**Protein abundance in wild-type mouse primary cortical neurons [1-288 of 1444]**

Cortical neurons were isolated from E15.5 wild-type mouse embryos and grown for 7–8 days on poly-D-lysine in serum-free Neurobasal medium with B-27 supplement. Whole-cell extracts were analysed by label-free LC-MS/MS. The cultures were the wild-type controls in a study of the Parkinson's disease protein DJ-1.

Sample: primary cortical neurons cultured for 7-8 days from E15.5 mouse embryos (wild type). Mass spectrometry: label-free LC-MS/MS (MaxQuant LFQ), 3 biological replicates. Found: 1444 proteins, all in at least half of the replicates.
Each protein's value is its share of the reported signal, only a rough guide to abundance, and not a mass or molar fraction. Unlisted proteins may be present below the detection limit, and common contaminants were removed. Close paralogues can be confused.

gene	protein	amount (%)	detected in
H4c1	Histone H4	6.3	3/3
Actg1/Actb	Actin, cytoplasmic 2	5.5	3/3
Dpysl2	Dihydropyrimidinase-related protein 2	2.5	3/3
Atp5f1b	ATP synthase F(1) complex catalytic subunit beta, mitochondrial	2	3/3
Hspa8	Heat shock cognate 71 kDa protein	1.9	3/3
Ppia	Peptidyl-prolyl cis-trans isomerase A	1.6	3/3
Cltc	Clathrin heavy chain 1	1.6	3/3
Map1b	Microtubule-associated protein 1B	1.5	3/3
Gapdh	Glyceraldehyde-3-phosphate dehydrogenase	1.4	3/3
Atp5f1a	ATP synthase F(1) complex subunit alpha, mitochondrial	1.4	3/3
Tubb5	Tubulin beta-5 chain	1.3	3/3
Dync1h1	Cytoplasmic dynein 1 heavy chain 1	1.3	3/3
Tubb2b	Tubulin beta-2B chain	1.1	3/3
Ckb	Creatine kinase B-type	1.1	3/3
Hsp90ab1	Heat shock protein HSP 90-beta	1	3/3
Tubb3	Tubulin beta-3 chain	0.99	3/3
Hspd1	60 kDa heat shock protein, mitochondrial	0.9	3/3
Mdh2	Malate dehydrogenase, mitochondrial	0.84	3/3
Uba1	Ubiquitin-like modifier-activating enzyme 1	0.83	3/3
Dpysl5	Dihydropyrimidinase-related protein 5	0.76	3/3
Eef2	Elongation factor 2	0.75	3/3
Fasn	Fatty acid synthase	0.71	3/3
Hspa5	Endoplasmic reticulum chaperone BiP	0.71	3/3
Vim	Vimentin	0.68	3/3
Ywhaz	14-3-3 protein zeta/delta	0.68	3/3
Eef1a1	Elongation factor 1-alpha 1	0.64	3/3
Aco2	Aconitate hydratase, mitochondrial	0.64	3/3
Hnrnpu	Heterogeneous nuclear ribonucleoprotein U	0.61	3/3
Vdac1	Non-selective voltage-gated ion channel VDAC1	0.59	3/3
Vcp	Transitional endoplasmic reticulum ATPase	0.59	3/3
Hsp90b1	Endoplasmin	0.56	3/3
Fabp7	Fatty acid-binding protein, brain	0.55	3/3
Hsp90aa1	Heat shock protein HSP 90-alpha	0.53	3/3
Pkm	Pyruvate kinase PKM	0.53	3/3
Myh10	Myosin-10	0.53	3/3
Gnao1	Guanine nucleotide-binding protein G(o) subunit alpha	0.48	3/3
Atp1a3	Sodium/potassium-transporting ATPase subunit alpha-3	0.47	3/3
Prdx2	Peroxiredoxin-2	0.46	3/3
Tkt	Transketolase	0.44	3/3
Hspa9	Stress-70 protein, mitochondrial	0.42	3/3
Uchl1	Ubiquitin carboxyl-terminal hydrolase isozyme L1	0.41	3/3
Hnrnpa2b1	Heterogeneous nuclear ribonucleoproteins A2/B1	0.41	3/3
Idh1	Isocitrate dehydrogenase [NADP] cytoplasmic	0.4	3/3
Ywhae	14-3-3 protein epsilon	0.39	3/3
Lmnb1	Lamin-B1	0.39	3/3
Tuba1a/Tuba3a	Tubulin alpha-1A chain	0.38	3/3
Pdia3	Protein disulfide-isomerase A3	0.38	3/3
Cfl1	Cofilin-1	0.38	3/3
Sptbn1	Spectrin beta chain, non-erythrocytic 1	0.37	3/3
Sfpq	Splicing factor, proline- and glutamine-rich	0.36	3/3
Slc25a4	ADP/ATP translocase 1	0.36	3/3
Got2	Aspartate aminotransferase, mitochondrial	0.35	3/3
Hnrnpk	Heterogeneous nuclear ribonucleoprotein K	0.35	3/3
Nup205	Nucleoporin 205	0.34	3/3
Eno1	Alpha-enolase	0.33	3/3
Acat1	Acetyl-CoA acetyltransferase, mitochondrial	0.32	3/3
Gdi1	Rab GDP dissociation inhibitor alpha	0.32	3/3
Gnb1	Guanine nucleotide-binding protein G(I)/G(S)/G(T) subunit beta-1	0.32	3/3
Map2	Microtubule-associated protein 2	0.31	3/3
Ywhag	14-3-3 protein gamma	0.31	3/3
Fscn1	Fascin	0.3	3/3
Hnrnpa1	Heterogeneous nuclear ribonucleoprotein A1	0.3	3/3
Pgk1	Phosphoglycerate kinase 1	0.29	3/3
Stxbp1	Syntaxin-binding protein 1	0.29	3/3
Rtn4	Reticulon-4	0.27	3/3
Hnrnpl	Heterogeneous nuclear ribonucleoprotein L	0.26	3/3
Cs	Citrate synthase, mitochondrial	0.26	3/3
Tubb2a	Tubulin beta-2A chain	0.25	3/3
Hk1	Hexokinase-1	0.25	3/3
Aldoa	Fructose-bisphosphate aldolase A	0.25	3/3
Mfge8	Lactadherin	0.25	3/3
Atp6v1a	V-type proton ATPase catalytic subunit A	0.25	3/3
Acly	ATP-citrate synthase	0.24	3/3
Slc25a3	Solute carrier family 25 member 3	0.24	3/3
Cct3	T-complex protein 1 subunit gamma	0.23	3/3
Dhx9	ATP-dependent RNA helicase A	0.23	3/3
Pgam1	Phosphoglycerate mutase 1	0.21	3/3
Oxct1	Succinyl-CoA:3-ketoacid coenzyme A transferase 1, mitochondrial	0.21	3/3
Stmn1	Stathmin	0.21	3/3
Vdac2	Non-selective voltage-gated ion channel VDAC2	0.21	3/3
Lrpprc	Leucine-rich PPR motif-containing protein, mitochondrial	0.21	3/3
Glud1	Glutamate dehydrogenase 1, mitochondrial	0.2	3/3
Cct6a	T-complex protein 1 subunit zeta	0.2	3/3
Hspa4	Heat shock 70 kDa protein 4	0.2	3/3
Slc25a5	ADP/ATP translocase 2	0.2	3/3
Matr3	Matrin-3	0.19	3/3
Atp5po	ATP synthase peripheral stalk subunit OSCP, mitochondrial	0.19	3/3
Cct8	T-complex protein 1 subunit theta	0.19	3/3
Nono	Non-POU domain-containing octamer-binding protein	0.18	3/3
Hnrnpm	Heterogeneous nuclear ribonucleoprotein M	0.18	3/3
Cct4	T-complex protein 1 subunit delta	0.18	3/3
Tcp1	T-complex protein 1 subunit alpha	0.17	3/3
Immt	MICOS complex subunit Mic60	0.17	3/3
Top2b	DNA topoisomerase 2-beta	0.17	3/3
Rps3	Small ribosomal subunit protein uS3	0.17	3/3
Dbn1	Drebrin	0.17	3/3
Phgdh	D-3-phosphoglycerate dehydrogenase	0.17	3/3
H1-5	Histone H1.5	0.17	3/3
Ywhaq	14-3-3 protein theta	0.16	3/3
Uqcrc1	Cytochrome b-c1 complex subunit 1, mitochondrial	0.16	3/3
Ncl	Nucleolin	0.16	3/3
Ppp2r1a	Serine/threonine-protein phosphatase 2A 65 kDa regulatory subunit A alpha isoform	0.16	3/3
Sdha	Succinate dehydrogenase [ubiquinone] flavoprotein subunit, mitochondrial	0.16	3/3
Atp6v1b2	V-type proton ATPase subunit B, brain isoform	0.15	3/3
Cct5	T-complex protein 1 subunit epsilon	0.15	3/3
Cct7	T-complex protein 1 subunit eta	0.15	3/3
Acat2	Acetyl-CoA acetyltransferase, cytosolic	0.15	3/3
Rps3a	Small ribosomal subunit protein eS1	0.14	3/3
Cand1	Cullin-associated NEDD8-dissociated protein 1	0.14	3/3
Canx	Calnexin	0.14	3/3
Hnrnpa3	Heterogeneous nuclear ribonucleoprotein A3	0.14	3/3
Gdi2	Rab GDP dissociation inhibitor beta	0.14	3/3
Cct2	T-complex protein 1 subunit beta	0.14	3/3
Phb2	Prohibitin-2	0.14	3/3
Actl6b	Actin-like protein 6B	0.14	3/3
Rab7a	Ras-related protein Rab-7a	0.14	3/3
Aldoc	Fructose-bisphosphate aldolase C	0.14	3/3
Phb1	Prohibitin 1	0.14	3/3
Hmgb1	High mobility group protein B1	0.13	3/3
Mdh1	Malate dehydrogenase, cytoplasmic	0.13	3/3
Eef1g	Elongation factor 1-gamma	0.13	3/3
Calr	Calreticulin	0.13	3/3
Uqcrc2	Cytochrome b-c1 complex subunit 2, mitochondrial	0.13	3/3
Bdh1	D-beta-hydroxybutyrate dehydrogenase, mitochondrial	0.13	3/3
Fabp5	Fatty acid-binding protein 5	0.13	3/3
Cse1l	Exportin-2	0.13	3/3
Trim28	Transcription intermediary factor 1-beta	0.13	3/3
Pclo	Protein piccolo	0.13	2/3
Atp5f1c	ATP synthase F(1) complex subunit gamma, mitochondrial	0.13	3/3
Ap2b1	AP-2 complex subunit beta	0.13	3/3
Ddx5	Probable ATP-dependent RNA helicase DDX5	0.13	3/3
Cox4i1	Cytochrome c oxidase subunit 4 isoform 1, mitochondrial	0.13	3/3
Pebp1	Phosphatidylethanolamine-binding protein 1	0.13	3/3
Npepps	Puromycin-sensitive aminopeptidase	0.13	3/3
Atp1b1	Sodium/potassium-transporting ATPase subunit beta-1	0.12	3/3
Mapre1	Microtubule-associated protein RP/EB family member 1	0.12	3/3
Gnb2	Guanine nucleotide-binding protein G(I)/G(S)/G(T) subunit beta-2	0.12	3/3
Pc	Pyruvate carboxylase, mitochondrial	0.12	3/3
Atp5pb	ATP synthase peripheral stalk subunit b, mitochondrial	0.12	3/3
P4hb	Protein disulfide-isomerase	0.12	3/3
Ywhah	14-3-3 protein eta	0.12	3/3
Ran	GTP-binding nuclear protein Ran	0.12	3/3
Ganab	Neutral alpha-glucosidase AB	0.12	3/3
Arhgdia	Rho GDP-dissociation inhibitor 1	0.12	3/3
Rpsa	Small ribosomal subunit protein uS2	0.11	3/3
Rack1	Small ribosomal subunit protein RACK1	0.11	3/3
Slc25a12	Electrogenic aspartate/glutamate antiporter SLC25A12, mitochondrial	0.11	3/3
Stmn2	Stathmin-2	0.11	3/3
Ywhab	14-3-3 protein beta/alpha	0.11	3/3
Ppib	Peptidyl-prolyl cis-trans isomerase B	0.11	3/3
Idh3a	Isocitrate dehydrogenase [NAD] subunit alpha, mitochondrial	0.11	3/3
Dclk1	Serine/threonine-protein kinase DCLK1	0.11	3/3
Syn1	Synapsin-1	0.11	3/3
H1-1	Histone H1.1	0.11	3/3
Rps2	Small ribosomal subunit protein uS5	0.11	3/3
Ndufs1	NADH-ubiquinone oxidoreductase 75 kDa subunit, mitochondrial	0.11	3/3
Rpl7a	Large ribosomal subunit protein eL8	0.11	3/3
Srsf3	Serine/arginine-rich splicing factor 3	0.11	3/3
Ap2a2	AP-2 complex subunit alpha-2	0.11	3/3
Rab14	Ras-related protein Rab-14	0.11	3/3
Coro1c	Coronin-1C	0.11	3/3
Cntn1	Contactin-1	0.1	3/3
Macroh2a1	Core histone macro-H2A.1	0.1	3/3
Aars1	Alanine--tRNA ligase, cytoplasmic	0.1	3/3
Gap43	Neuromodulin	0.1	3/3
Rps5	Small ribosomal subunit protein uS7	0.1	3/3
Rps8	Small ribosomal subunit protein eS8	0.1	3/3
Rpl6	Large ribosomal subunit protein eL6	0.1	3/3
Rps16	Small ribosomal subunit protein uS9	0.1	3/3
Fdps	Farnesyl pyrophosphate synthase	0.099	3/3
Atp6v0a1	V-type proton ATPase 116 kDa subunit a 1	0.099	3/3
Ftl1	Ferritin light chain 1	0.099	3/3
Acta1/Actc1/Actg2/…	Actin, alpha skeletal muscle	0.097	3/3
Ipo5	Importin-5	0.096	3/3
Atp2a2	Sarcoplasmic/endoplasmic reticulum calcium ATPase 2	0.095	3/3
Pfn1	Profilin-1	0.095	3/3
Pygb	Glycogen phosphorylase, brain form	0.094	3/3
Hmgcs1	Hydroxymethylglutaryl-CoA synthase, cytoplasmic	0.094	3/3
Kif5c	Kinesin heavy chain isoform 5C	0.094	3/3
Ldha	L-lactate dehydrogenase A chain	0.094	3/3
Tubb4a	Tubulin beta-4A chain	0.094	3/3
Atp5pd	ATP synthase peripheral stalk subunit d, mitochondrial	0.093	3/3
Myo5a	Unconventional myosin-Va	0.093	3/3
Fus	RNA-binding protein FUS	0.092	3/3
Rpn1	Dolichyl-diphosphooligosaccharide--protein glycosyltransferase subunit 1	0.09	3/3
Rpl5	Large ribosomal subunit protein uL18	0.089	3/3
Hp1bp3	Heterochromatin protein 1-binding protein 3	0.088	3/3
Rps4x	Small ribosomal subunit protein eS4	0.088	3/3
Marcks	Myristoylated alanine-rich C-kinase substrate	0.088	3/3
Prdx1	Peroxiredoxin-1	0.087	3/3
Dctn1	Dynactin subunit 1	0.087	3/3
Vps35	Vacuolar protein sorting-associated protein 35	0.086	3/3
Basp1	Brain acid soluble protein 1	0.085	3/3
Ctnna2	Catenin alpha-2	0.085	3/3
Dpysl4	Dihydropyrimidinase-related protein 4	0.084	3/3
Gars1	Glycine--tRNA ligase	0.084	3/3
Pdhb	Pyruvate dehydrogenase E1 component subunit beta, mitochondrial	0.083	3/3
Gnaq	Guanine nucleotide-binding protein G(q) subunit alpha	0.083	3/3
Tufm	Elongation factor Tu, mitochondrial	0.083	3/3
Cxadr	Coxsackievirus and adenovirus receptor homolog	0.083	3/3
Pfn2	Profilin-2	0.082	3/3
Psmd2	26S proteasome non-ATPase regulatory subunit 2	0.082	3/3
Ldhb	L-lactate dehydrogenase B chain	0.082	3/3
Wdr1	WD repeat-containing protein 1	0.082	3/3
Ctnnb1	Catenin beta-1	0.081	3/3
H1-4	Histone H1.4	0.08	3/3
Eprs1	Bifunctional glutamate/proline--tRNA ligase	0.08	3/3
Dld	Dihydrolipoyl dehydrogenase, mitochondrial	0.08	3/3
Rps11	Small ribosomal subunit protein uS17	0.08	3/3
Aldh1l1	Cytosolic 10-formyltetrahydrofolate dehydrogenase	0.08	3/3
Actr3	Actin-related protein 3	0.079	3/3
Rpl3	Large ribosomal subunit protein uL3	0.079	3/3
Tardbp	TAR DNA-binding protein 43	0.079	3/3
Ank2	Ankyrin-2	0.078	3/3
Kpnb1	Importin subunit beta-1	0.078	3/3
Rplp0	Large ribosomal subunit protein uL10	0.078	3/3
Hsph1	Heat shock protein 105 kDa	0.077	3/3
Tpi1	Triosephosphate isomerase	0.076	3/3
Rpl4	Large ribosomal subunit protein uL4	0.076	3/3
Atp1a1	Sodium/potassium-transporting ATPase subunit alpha-1	0.076	3/3
Rps14	Small ribosomal subunit protein uS11	0.076	3/3
Pdia4	Protein disulfide-isomerase A4	0.075	3/3
Nsf	Vesicle-fusing ATPase	0.074	3/3
Hnrnph1	Heterogeneous nuclear ribonucleoprotein H	0.074	3/3
Hist2h2aa1/H2ac20	Histone H2A type 2-A	0.074	3/3
Rpl13	Large ribosomal subunit protein eL13	0.074	3/3
Eif4a1	Eukaryotic initiation factor 4A-I	0.072	3/3
Srsf1	Serine/arginine-rich splicing factor 1	0.072	3/3
Macroh2a2	Core histone macro-H2A.2	0.072	3/3
Snrnp200	U5 small nuclear ribonucleoprotein 200 kDa helicase	0.072	3/3
Sf3b3	Splicing factor 3B subunit 3	0.072	3/3
Usp5	Ubiquitin carboxyl-terminal hydrolase 5	0.072	3/3
Rpl12	Large ribosomal subunit protein uL11	0.072	3/3
Gpm6a	Neuronal membrane glycoprotein M6-a	0.071	3/3
Hnrnpd	Heterogeneous nuclear ribonucleoprotein D0	0.071	3/3
Hmgb2	High mobility group protein B2	0.071	3/3
Gpi	Glucose-6-phosphate isomerase	0.071	3/3
Rpl23	Large ribosomal subunit protein uL14	0.071	3/3
Slc25a22	Mitochondrial glutamate carrier 1	0.069	3/3
Gnai2	Guanine nucleotide-binding protein G(i) subunit alpha-2	0.069	3/3
Rpl14	Large ribosomal subunit protein eL14	0.069	3/3
Ddx3x/D1Pas1/Ddx3y	ATP-dependent RNA helicase DDX3X	0.068	3/3
Npm1	Nucleophosmin	0.068	3/3
Rpl30	Large ribosomal subunit protein eL30	0.067	3/3
Hnrnpab	Heterogeneous nuclear ribonucleoprotein A/B	0.067	3/3
Gstp1	Glutathione S-transferase P 1	0.067	3/3
Rps6	Small ribosomal subunit protein eS6	0.067	3/3
Nbea	Neurobeachin	0.067	3/3
Add1	Alpha-adducin	0.067	3/3
Psip1	PC4 and SFRS1-interacting protein	0.067	3/3
Dstn	Destrin	0.067	3/3
Rpl11	Large ribosomal subunit protein uL5	0.066	3/3
Idh2	Isocitrate dehydrogenase [NADP], mitochondrial	0.066	3/3
Syncrip	Heterogeneous nuclear ribonucleoprotein Q	0.066	3/3
Aldh18a1	Delta-1-pyrroline-5-carboxylate synthase	0.066	3/3
Ddx17	Probable ATP-dependent RNA helicase DDX17	0.065	3/3
Ybx1	Y-box-binding protein 1	0.065	3/3
Camk2b	Calcium/calmodulin-dependent protein kinase type II subunit beta	0.065	3/3
Ap2m1	AP-2 complex subunit mu	0.065	3/3
Pcbp1	Poly(rC)-binding protein 1	0.064	3/3
Ap2a1	AP-2 complex subunit alpha-1	0.064	3/3
Pdha1	Pyruvate dehydrogenase E1 component subunit alpha, somatic form, mitochondrial	0.064	3/3
Rpl10a	Large ribosomal subunit protein uL1	0.063	3/3
Rpl18a	Large ribosomal subunit protein eL20	0.063	3/3
Rps7	Small ribosomal subunit protein eS7	0.063	3/3
Cap1	Adenylyl cyclase-associated protein 1	0.063	3/3
Ckap5	Cytoskeleton-associated protein 5	0.063	3/3
Rps18	Small ribosomal subunit protein uS13	0.063	3/3
Rab10	Ras-related protein Rab-10	0.062	3/3
Copa	Coatomer subunit alpha	0.062	3/3
Hnrnpc	Heterogeneous nuclear ribonucleoproteins C1/C2	0.061	3/3
Rps13	Small ribosomal subunit protein uS15	0.06	3/3
Psmd1	26S proteasome non-ATPase regulatory subunit 1	0.06	3/3
Sfxn3	Sideroflexin-3	0.06	3/3
Ube2n	Ubiquitin-conjugating enzyme E2 N	0.06	3/3
Rps15a	Small ribosomal subunit protein uS8	0.06	3/3
Rpl10/Rpl10l	Large ribosomal subunit protein uL16	0.059	3/3
Slc3a2	Amino acid transporter heavy chain SLC3A2	0.059	3/3
Srsf7	Serine/arginine-rich splicing factor 7	0.059	3/3
Hnrnpul2	Heterogeneous nuclear ribonucleoprotein U-like protein 2	0.059	3/3
H2az2/H2az1	Histone H2A.V	0.059	3/3
Rhoa	Transforming protein RhoA	0.059	3/3
Tfrc	Transferrin receptor protein 1	0.059	3/3
Hsd17b4	Peroxisomal multifunctional enzyme type 2	0.059	3/3
Rps9	Small ribosomal subunit protein uS4	0.059	3/3
Psma6	Proteasome subunit alpha type-6	0.058	3/3
Dctn2	Dynactin subunit 2	0.058	3/3
Pafah1b1	Platelet-activating factor acetylhydrolase IB subunit beta	0.057	3/3

Beside actin, histone H4 and metabolic enzymes, neuronal proteins rank high, including Dpysl2, Dpysl5, Map1b, Tubb3, Gnao1, Atp1a3 and Uchl1. Vimentin and brain fatty acid-binding protein (Fabp7) are also prominent, suggesting that some radial glia, progenitors or astrocytes persist in these embryonic cultures.